# BIN1 (Uncharacterized protein), Gallus gallus

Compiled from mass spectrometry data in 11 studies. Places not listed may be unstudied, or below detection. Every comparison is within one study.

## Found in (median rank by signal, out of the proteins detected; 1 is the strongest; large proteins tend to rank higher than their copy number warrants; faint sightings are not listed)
  breast muscle [#110 of 840 (2 studies, 70 to 140)]
  skeletal muscle [#130 of 1000 (1 study)]
  bursa of Fabricius (Gallus gallus with Reticuloendotheliosis virus) [#1100 of 5600 (1 study)]
  brain [#1600 of 6300 (1 study)]
  DT40 cells [#2700 of 6100 (1 study)]
  liver [#2600 of 5300 (1 study)]
  midbrain [#2900 of 5800 (1 study)]
  chondrogenic micromass culture [#3400 of 5900 (1 study)]

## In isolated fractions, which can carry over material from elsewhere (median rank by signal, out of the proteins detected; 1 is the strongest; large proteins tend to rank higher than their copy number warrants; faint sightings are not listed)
  pectoralis major muscle, sarcoplasmic reticulum [#67 of 1700 (1 study)]

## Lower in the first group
  chondrogenic micromass cultures from chicken embryonic limb bud chondroprogenitor cells | day 15 vs day 1 of chondrogenic culture | 2.4x (n=3)
  chondrogenic micromass cultures from chicken embryonic limb bud chondroprogenitor cells | day 6 vs day 1 of chondrogenic culture | 2.5x (n=3)

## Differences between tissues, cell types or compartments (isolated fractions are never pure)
  Gallus gallus embryo cells | migrasomes (trypsin) vs cell body | 1.3x lower (n=2)